# Arabidopsis thaliana Uridine nucleosidase 1 (URH1)

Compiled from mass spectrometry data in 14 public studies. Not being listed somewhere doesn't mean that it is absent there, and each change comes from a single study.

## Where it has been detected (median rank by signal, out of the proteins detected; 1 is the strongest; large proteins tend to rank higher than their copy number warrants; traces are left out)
• cultured cells	#1500 of 2800 (1 study)
• rosette	#1500 of 2500 (1 study)
• seedling	#2600 of 6100 (5 studies, 1400 to 4400)
• root	#3500 of 6200 (4 studies, 1400 to 5300)
• whole plant	#4100 of 7700 (2 studies, 2000 to 6100)

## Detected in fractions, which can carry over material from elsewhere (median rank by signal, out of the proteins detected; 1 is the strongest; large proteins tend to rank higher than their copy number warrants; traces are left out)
• hypocotyl, cytosol	#580 of 2900 (1 study)

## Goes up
• Arabidopsis thaliana plants | carbon starvation vs control with carbon, in atg8 nine-gene mutant | 2.2× (n=4)

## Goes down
• 8-day-old dark-grown seedlings of Arabidopsis thaliana | lon1-1 mutant vs wild type Col-0 | 1.5× (n=3)